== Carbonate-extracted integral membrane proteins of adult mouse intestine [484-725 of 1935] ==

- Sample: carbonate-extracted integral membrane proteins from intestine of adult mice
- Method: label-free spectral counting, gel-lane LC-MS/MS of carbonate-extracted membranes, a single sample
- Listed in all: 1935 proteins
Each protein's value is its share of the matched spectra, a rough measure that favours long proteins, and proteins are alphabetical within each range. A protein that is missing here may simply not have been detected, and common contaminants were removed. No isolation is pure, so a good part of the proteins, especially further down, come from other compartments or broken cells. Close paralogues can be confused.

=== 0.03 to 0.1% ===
- Abcb10 ATP-binding cassette sub-family B member 10, mitochondrial	known location: mitochondrion
- Abcb8 Mitochondrial potassium channel ATP-binding subunit	known location: mitochondrion
- Abcc10 ATP-binding cassette sub-family C member 10	known location: cell membrane and basolateral cell membrane
- Abcg8 ATP-binding cassette sub-family G member 8	known location: cell membrane and apical cell membrane
- Abhd3 Phospholipase ABHD3	known location: membrane
- Acaa1b 3-ketoacyl-CoA thiolase B, peroxisomal	known location: peroxisome
- Acad11 Acyl-CoA dehydrogenase family member 11	known location: peroxisome and mitochondrion
- Acad9 Complex I assembly factor ACAD9, mitochondrial	known location: mitochondrion
- Acadvl Very long-chain specific acyl-CoA dehydrogenase, mitochondrial	known location: mitochondrion
- Aco2 Aconitate hydratase, mitochondrial	known location: mitochondrion
- Actn4 Alpha-actinin-4	known location: nucleus and cytoplasm
- Adck5 Uncharacterized aarF domain-containing protein kinase 5	known location: membrane
- Agk Acylglycerol kinase, mitochondrial	known location: mitochondrion
- Agmo Alkylglycerol monooxygenase	known location: endoplasmic reticulum
- Agpat1 1-acyl-sn-glycerol-3-phosphate acyltransferase alpha	known location: endoplasmic reticulum
- Agpat2 1-acyl-sn-glycerol-3-phosphate acyltransferase beta	known location: endoplasmic reticulum
- Alb Albumin	known location: secreted
- Aldh18a1 Delta-1-pyrroline-5-carboxylate synthase	known location: mitochondrion
- Aldh2 Aldehyde dehydrogenase, mitochondrial	known location: mitochondrion
- Aldh3b1 Aldehyde dehydrogenase family 3 member B1	known location: cell membrane
- Alg2 Alpha-1,3/1,6-mannosyltransferase ALG2	known location: endoplasmic reticulum
- Alg5 Dolichyl-phosphate beta-glucosyltransferase	known location: endoplasmic reticulum
- Anxa4 Annexin A4	known location: zymogen granule membrane
- Ap2b1 AP-2 complex subunit beta	known location: cell membrane and membrane
- Aqp1 Aquaporin-1	known location: cell membrane
- Arl8b ADP-ribosylation factor-like protein 8B	known location: late endosome membrane and lysosome
- Atp2b2 Plasma membrane calcium-transporting ATPase 2	known location: cell membrane and apical cell membrane
- Atp5mg ATP synthase F(0) complex subunit g, mitochondrial	known location: mitochondrion
- Atp5po ATP synthase peripheral stalk subunit OSCP, mitochondrial	known location: mitochondrion
- Atp6v0a1 V-type proton ATPase 116 kDa subunit a 1	known location: cytoplasmic vesicle and clathrin-coated vesicle membrane
- Atp6v0d1 V-type proton ATPase subunit d 1	known location: membrane and lysosome
- Atp6v1b2 V-type proton ATPase subunit B, brain isoform	known location: apical cell membrane and melanosome
- Atp8a1 Phospholipid-transporting ATPase IA	known location: cytoplasmic vesicle and secretory vesicle
- Atp9a Probable phospholipid-transporting ATPase IIA	known location: early endosome membrane and recycling endosome membrane
- Aup1 Lipid droplet-regulating VLDL assembly factor AUP1	known location: endoplasmic reticulum and lipid droplet
- Bak1 Bcl-2 homologous antagonist/killer	known location: mitochondrion
- Bcap29 B-cell receptor-associated protein 29	known location: endoplasmic reticulum
- Bdh1 D-beta-hydroxybutyrate dehydrogenase, mitochondrial	known location: mitochondrion
- Bst1 ADP-ribosyl cyclase/cyclic ADP-ribose hydrolase 2	known location: cell membrane
- C1galt1 Glycoprotein-N-acetylgalactosamine 3-beta-galactosyltransferase 1	known location: membrane
- C2cd2l Phospholipid transfer protein C2CD2L	known location: endoplasmic reticulum and cell membrane
- Calr Calreticulin	known location: endoplasmic reticulum and cytoplasm
- Cask Peripheral plasma membrane protein CASK	known location: nucleus and cytoplasm
- Cav1 Caveolin-1	known location: Golgi and cell membrane
- Cavin2 Caveolae-associated protein 2	known location: cytoplasm and cytosol
- Cct3 T-complex protein 1 subunit gamma	known location: cytoplasm
- Cct4 T-complex protein 1 subunit delta	known location: cytoplasm and melanosome
- Cct6a T-complex protein 1 subunit zeta	known location: cytoplasm
- Cdc42 Cell division control protein 42 homolog	known location: cell membrane and midbody
- Cdcp1 CUB domain-containing protein 1	known location: cell membrane
- Cds1 Phosphatidate cytidylyltransferase 1	known location: endoplasmic reticulum
- Ces2e Pyrethroid hydrolase Ces2e	known location: microsome
- Cisd1 CDGSH iron-sulfur domain-containing protein 1	known location: mitochondrion
- Clcn2 Chloride channel protein 2	known location: cell membrane and myelin membrane
- Comtd1 Catechol O-methyltransferase domain-containing protein 1	known location: membrane
- Copb1 Coatomer subunit beta	known location: cytoplasm and Golgi
- Cox5a Cytochrome c oxidase subunit 5A, mitochondrial	known location: mitochondrion
- Cubn Cubilin	known location: apical cell membrane and cell membrane
- Cxadr Coxsackievirus and adenovirus receptor homolog	known location: cell membrane and basolateral cell membrane
- Cyb5b Cytochrome b5 type B	known location: mitochondrion
- Cybb NADPH oxidase 2	known location: cell membrane
- Cyp20a1 Cytochrome P450 20A1	known location: membrane
- Cyp2c66 unspecific monooxygenase
- Cyp2d22 Cytochrome P450
- Cyp2j6 Cytochrome P450 2J6	known location: endoplasmic reticulum and microsome membrane
- Cyp4f13 Cytochrome P450, family 4, subfamily f, polypeptide 13
- Cyp4f40 Cytochrome P450, family 4, subfamily f, polypeptide 40
- Cyp51a1 Lanosterol 14-alpha demethylase	known location: endoplasmic reticulum and microsome membrane
- Ddrgk1 DDRGK domain-containing protein 1	known location: endoplasmic reticulum
- Dhcr24 Delta(24)-sterol reductase	known location: endoplasmic reticulum and Golgi
- Dhodh Dihydroorotate dehydrogenase (quinone), mitochondrial	known location: mitochondrion
- Dhrs7 Dehydrogenase/reductase SDR family member 7	known location: endoplasmic reticulum
- Ece1 Endothelin-converting enzyme 1	known location: cell membrane
- Ehd4 EH domain-containing protein 4	known location: early endosome membrane and recycling endosome membrane
- Emd Emerin	known location: nucleus
- Eno1 Alpha-enolase	known location: cytoplasm and cell membrane
- Entpd1 Ectonucleoside triphosphate diphosphohydrolase 1	known location: membrane and caveola
- Entpd7 Ectonucleoside triphosphate diphosphohydrolase 7	known location: cytoplasmic vesicle membrane
- Eps8l3 Epidermal growth factor receptor kinase substrate 8-like protein 3	known location: cytoplasm
- Erbb3 Receptor tyrosine-protein kinase erbB-3	known location: membrane
- Ergic1 Endoplasmic reticulum-Golgi intermediate compartment protein 1	known location: endoplasmic reticulum and Golgi
- Fam234a Protein FAM234A	known location: membrane
- Fam3c Protein FAM3C	known location: secreted and cytoplasmic vesicle
- Fam3d Protein FAM3D	known location: secreted
- Flot1 Flotillin-1	known location: cell membrane and endosome
- Flot2 Flotillin-2	known location: cell membrane and membrane
- Frk Tyrosine-protein kinase FRK	known location: cytoplasm and nucleus
- Ganab Neutral alpha-glucosidase AB	known location: endoplasmic reticulum and Golgi
- Gk Glycerol kinase	known location: mitochondrion and nucleus
- Gnao1 Guanine nucleotide-binding protein G(o) subunit alpha	known location: cell membrane and membrane
- Gnas Guanine nucleotide-binding protein G(s) subunit alpha isoforms XLas	known location: cell membrane and apical cell membrane
- Gpaa1 GPI-anchor transamidase component GPAA1	known location: endoplasmic reticulum
- H2-Eb1 H-2 class II histocompatibility antigen, E-B beta chain	known location: membrane
- H2-T23 H-2 class I histocompatibility antigen, D-37 alpha chain	known location: membrane
- H2-T5 Histocompatibility 2, T region locus 5
- H2ax Histone H2AX	known location: nucleus and chromosome
- Hacd3 Very-long-chain (3R)-3-hydroxyacyl-CoA dehydratase 3	known location: endoplasmic reticulum
- Hbb-bs Beta-globin
- Hnrnpu Heterogeneous nuclear ribonucleoprotein U	known location: nucleus and chromosome
- Hsd17b2 Estradiol 17-beta-dehydrogenase 2	known location: endoplasmic reticulum
- Hsd17b6 17-beta-hydroxysteroid dehydrogenase type 6	known location: microsome membrane and early endosome membrane
- Hyou1 Hypoxia up-regulated protein 1	known location: endoplasmic reticulum
- Idh2 Isocitrate dehydrogenase [NADP], mitochondrial	known location: mitochondrion
- Igsf3 Immunoglobulin superfamily member 3	known location: membrane
- Igtp Immunity-related GTPase family M protein 3	known location: endoplasmic reticulum and cytoplasmic vesicle membrane
- Insr Insulin receptor	known location: cell membrane and recycling endosome membrane
- Iqgap1 Ras GTPase-activating-like protein IQGAP1	known location: cell membrane and nucleus
- Iqgap2 Ras GTPase-activating-like protein IQGAP2
- Irgm1 Immunity-related GTPase family M protein 1	known location: Golgi and cell membrane
- Kdelr2 ER lumen protein-retaining receptor 2	known location: endoplasmic reticulum and Golgi
- Krt7 Keratin, type II cytoskeletal 7
- Lclat1 Lysocardiolipin acyltransferase 1	known location: endoplasmic reticulum
- Lgals2 Galectin-2
- Lgals3 Galectin-3	known location: cytoplasm and nucleus
- Lipe Hormone-sensitive lipase	known location: cell membrane and membrane
- Lmf2 Lipase maturation factor 2	known location: endoplasmic reticulum
- Lrrc8d Volume-regulated anion channel subunit LRRC8D	known location: cell membrane and endoplasmic reticulum
- Lsr Lipolysis-stimulated lipoprotein receptor	known location: cell membrane and cell junction
- Lyn Tyrosine-protein kinase Lyn	known location: cell membrane and nucleus
- Macroh2a1 Core histone macro-H2A.1	known location: nucleus and chromosome
- Magt1 Dolichyl-diphosphooligosaccharide--protein glycosyltransferase subunit MAGT1	known location: cell membrane and endoplasmic reticulum
- Man1b1 Endoplasmic reticulum mannosyl-oligosaccharide 1,2-alpha-mannosidase	known location: endoplasmic reticulum
- Mdh2 Malate dehydrogenase, mitochondrial	known location: mitochondrion
- Mfn2 Mitofusin-2	known location: mitochondrion
- Mgat3 Beta-1,4-mannosyl-glycoprotein 4-beta-N-acetylglucosaminyltransferase	known location: Golgi
- Mgat4a Alpha-1,3-mannosyl-glycoprotein 4-beta-N-acetylglucosaminyltransferase A	known location: Golgi and secreted
- Mpc2 Mitochondrial pyruvate carrier 2	known location: mitochondrion
- Msn Moesin	known location: cell membrane and cytoplasm
- Mtdh Protein LYRIC	known location: endoplasmic reticulum and nucleus
- Mtnd1 NADH-ubiquinone oxidoreductase chain 1	known location: mitochondrion
- Mtnd4 NADH-ubiquinone oxidoreductase chain 4	known location: mitochondrion
- Mtnd5 NADH-ubiquinone oxidoreductase chain 5	known location: mitochondrion
- Mtx1 Metaxin-1	known location: mitochondrion
- Muc13 Mucin-13	known location: cell membrane and secreted
- Myo15b Myosin XVB
- Ncam1 Neural cell adhesion molecule 1	known location: cell membrane
- Nceh1 Neutral cholesterol ester hydrolase 1	known location: cell membrane and microsome
- Ndufa12 NADH dehydrogenase [ubiquinone] 1 alpha subcomplex subunit 12	known location: mitochondrion
- Ndufa4 Cytochrome c oxidase subunit NDUFA4	known location: mitochondrion
- Ndufa5 NADH dehydrogenase [ubiquinone] 1 alpha subcomplex subunit 5	known location: mitochondrion
- Ndufa6 NADH dehydrogenase [ubiquinone] 1 alpha subcomplex subunit 6	known location: mitochondrion
- Ndufb10 NADH dehydrogenase [ubiquinone] 1 beta subcomplex subunit 10	known location: mitochondrion
- Ndufb5 NADH dehydrogenase [ubiquinone] 1 beta subcomplex subunit 5, mitochondrial	known location: mitochondrion
- Ndufb6 NADH dehydrogenase [ubiquinone] 1 beta subcomplex subunit 6	known location: mitochondrion
- Ndufc2 NADH dehydrogenase [ubiquinone] 1 subunit C2	known location: mitochondrion
- Ndufs4 NADH dehydrogenase [ubiquinone] iron-sulfur protein 4, mitochondrial	known location: mitochondrion
- Ndufs7 NADH dehydrogenase [ubiquinone] iron-sulfur protein 7, mitochondrial	known location: mitochondrion
- Nid1 Nidogen-1	known location: secreted and extracellular space
- Nptn Neuroplastin	known location: cell membrane and postsynaptic density
- Nsf Vesicle-fusing ATPase	known location: cytoplasm
- Oat Ornithine aminotransferase, mitochondrial	known location: mitochondrion
- Ociad2 OCIA domain-containing protein 2	known location: endosome and mitochondrion
- Os9 Protein OS-9	known location: endoplasmic reticulum
- P10404 MLV-related proviral Env polyprotein	known location: virion membrane and cell membrane
- Pcsk5 Proprotein convertase subtilisin/kexin type 5	known location: secreted and endomembrane system
- Pdzk1 Na(+)/H(+) exchange regulatory cofactor NHE-RF3	known location: membrane and cell membrane
- Pex11b Peroxisomal membrane protein 11B	known location: peroxisome
- Pex16 Peroxisomal membrane protein PEX16	known location: peroxisome
- Pex3 Peroxisomal biogenesis factor 3	known location: peroxisome
- Pgap1 GPI inositol-deacylase	known location: endoplasmic reticulum
- Pgrmc2 Membrane-associated progesterone receptor component 2	known location: membrane and nucleus
- Pigk GPI-anchor transamidase	known location: endoplasmic reticulum
- Pklr Pyruvate kinase PKLR
- Pkp2 Plakophilin-2	known location: nucleus and cell junction
- Plcb3 1-phosphatidylinositol 4,5-bisphosphate phosphodiesterase beta-3	known location: cytoplasm and membrane
- Plcd1 1-phosphatidylinositol 4,5-bisphosphate phosphodiesterase delta-1
- Plin1 Perilipin-1	known location: endoplasmic reticulum and lipid droplet
- Plvap Plasmalemma vesicle-associated protein	known location: cell membrane and membrane
- Pon3 Serum paraoxonase/lactonase 3	known location: secreted and extracellular space
- Prkar2a cAMP-dependent protein kinase type II-alpha regulatory subunit	known location: cytoplasm and cell membrane
- Prkg2 cGMP-dependent protein kinase 2	known location: apical cell membrane and cell membrane
- Rab10 Ras-related protein Rab-10	known location: cytoplasmic vesicle membrane and Golgi
- Rab18 Ras-related protein Rab-18	known location: endoplasmic reticulum and Golgi
- Rab1b Ras-related protein Rab-1B	known location: cytoplasm and membrane
- Rab35 Ras-related protein Rab-35	known location: cell membrane and membrane
- Rab8a Ras-related protein Rab-8A	known location: cell membrane and Golgi
- Rala Ras-related protein Ral-A	known location: cell membrane and cleavage furrow
- Rdh14 Retinol dehydrogenase 14
- Rdh16 Retinol dehydrogenase 16	known location: endoplasmic reticulum and microsome membrane
- Rhog Rho-related GTP-binding protein RhoG	known location: cell membrane
- Rhot2 Mitochondrial Rho GTPase 2	known location: mitochondrion
- Rpl13 Large ribosomal subunit protein eL13	known location: cytoplasm
- Rpl15 Large ribosomal subunit protein eL15	known location: cytoplasm
- Rpl19 Large ribosomal subunit protein eL19	known location: cytoplasm
- Rpl26 Large ribosomal subunit protein uL24	known location: cytoplasm
- Rpl8 Large ribosomal subunit protein uL2	known location: cytoplasm
- Rpl9 Large ribosomal subunit protein uL6	known location: cytoplasm
- Rps3 Small ribosomal subunit protein uS3	known location: cytoplasm and nucleus
- Rps3a Small ribosomal subunit protein eS1	known location: cytoplasm and nucleus
- Rps4x Small ribosomal subunit protein eS4	known location: cytoplasm and nucleus
- Rps5 Small ribosomal subunit protein uS7	known location: cytoplasm and nucleus
- Rps6ka1 Ribosomal protein S6 kinase alpha-1	known location: nucleus and cytoplasm
- Rras Ras-related protein R-Ras	known location: cell membrane
- Scamp3 Secretory carrier-associated membrane protein 3	known location: membrane
- Sec11c Signal peptidase complex catalytic subunit SEC11C	known location: endoplasmic reticulum
- Serpinh1 Serpin H1	known location: endoplasmic reticulum
- Slc12a6 Solute carrier family 12 member 6	known location: cell membrane and basolateral cell membrane
- Slc25a22 Mitochondrial glutamate carrier 1	known location: mitochondrion
- Slc26a2 Sulfate transporter	known location: cell membrane and apical cell membrane
- Slc27a1 Long-chain fatty acid transport protein 1	known location: cell membrane and mitochondrion
- Slc34a2 Sodium-dependent phosphate transport protein 2B	known location: apical cell membrane
- Slc44a1 Choline transporter-like protein 1	known location: cell membrane and mitochondrion
- Smpd3 Sphingomyelin phosphodiesterase 3	known location: Golgi and cell membrane
- Smpdl3b Acid sphingomyelinase-like phosphodiesterase 3b	known location: secreted and cell membrane
- Spcs3 Signal peptidase complex subunit 3	known location: endoplasmic reticulum
- Spg7 Mitochondrial inner membrane m-AAA protease component paraplegin	known location: mitochondrion
- Spint1 Kunitz-type protease inhibitor 1	known location: secreted and cytoplasm
- Srprb Signal recognition particle receptor subunit beta	known location: endoplasmic reticulum
- Stom Stomatin	known location: cell membrane and cytoplasm
- Stoml2 Stomatin-like protein 2, mitochondrial	known location: cell membrane and mitochondrion
- Stx12 Syntaxin-12	known location: endosome membrane and Golgi
- Stx18 Syntaxin-18	known location: endoplasmic reticulum and Golgi
- Stx5 Syntaxin-5	known location: endoplasmic reticulum and Golgi
- Stx8 Syntaxin-8	known location: membrane
- Sucla2 Succinate--CoA ligase [ADP-forming] subunit beta, mitochondrial	known location: mitochondrion
- Tecr Very-long-chain enoyl-CoA reductase	known location: endoplasmic reticulum
- Timm50 Mitochondrial import inner membrane translocase subunit TIM50	known location: mitochondrion
- Tm6sf2 Transmembrane 6 superfamily member 2	known location: endoplasmic reticulum
- Tmed2 Transmembrane emp24 domain-containing protein 2	known location: cytoplasmic vesicle membrane and cytoplasmic vesicle
- Tmed7 Transmembrane emp24 domain-containing protein 7
- Tmem120a Transmembrane protein 120A	known location: cell membrane and nucleus
- Tmem135 Transmembrane protein 135	known location: mitochondrion and peroxisome
- Tmem43 Transmembrane protein 43	known location: endoplasmic reticulum and nucleus
- Tmx1 Thioredoxin-related transmembrane protein 1	known location: endoplasmic reticulum and mitochondrion
- Tmx3 Protein disulfide-isomerase TMX3	known location: endoplasmic reticulum
- Tnc Tenascin	known location: secreted and extracellular space
- Tomm40 Mitochondrial import receptor subunit TOM40 homolog	known location: mitochondrion
- Trabd TraB domain-containing protein
- Tram1 Translocating chain-associated membrane protein 1	known location: endoplasmic reticulum
- Trim14 Tripartite motif-containing protein 14	known location: mitochondrion and cytoplasmic vesicle
- Ufsp2 Ufm1-specific protease 2	known location: endoplasmic reticulum and cytoplasm
- Ugdh UDP-glucose 6-dehydrogenase
- Uqcrq Cytochrome b-c1 complex subunit 8	known location: mitochondrion
- Vamp3 Vesicle-associated membrane protein 3	known location: early endosome membrane and recycling endosome membrane
- Vat1 Synaptic vesicle membrane protein VAT-1 homolog	known location: cytoplasm and mitochondrion
- Vmp1 Vacuole membrane protein 1	known location: endoplasmic reticulum and cell membrane
- Vnn1 Pantetheinase	known location: cell membrane
- Vps45 Vacuolar protein sorting-associated protein 45	known location: Golgi and endosome membrane
- Wfs1 Wolframin	known location: endoplasmic reticulum and cytoplasmic vesicle
- Yes1 Tyrosine-protein kinase Yes	known location: cell membrane and cytoplasm
- Ywhaz 14-3-3 protein zeta/delta	known location: cytoplasm and melanosome
- Zdhhc13 Palmitoyltransferase ZDHHC13	known location: Golgi and cytoplasmic vesicle membrane